== ROHU_029897 – Myosin light polypeptide 6 isoform X1 in Labeo rohita ==

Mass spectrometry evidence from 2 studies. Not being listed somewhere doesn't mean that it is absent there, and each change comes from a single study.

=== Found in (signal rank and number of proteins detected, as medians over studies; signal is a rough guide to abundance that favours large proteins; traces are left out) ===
- kidney  rank 100 of 820 (1 study)
- kidney (Labeo rohita with Edwardsiella tarda)  rank 98 of 660 (1 study)
- intestine  rank 740 of 2000 (1 study)